# Dihydroxybenzoic acid

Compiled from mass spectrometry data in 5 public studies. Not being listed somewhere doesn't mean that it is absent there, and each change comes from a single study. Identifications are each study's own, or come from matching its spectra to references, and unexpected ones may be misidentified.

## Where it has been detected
* feces (Homo sapiens) — 1 study
* breast milk (Homo sapiens) — 1 study
* saliva (Homo sapiens) — 1 study
* extensor digitorum longus muscle (Mus musculus) — 1 study
* soleus muscle (Mus musculus) — 1 study
* blood serum (Mus musculus) — 1 study
* flag leaf (Oryza sativa) — 1 study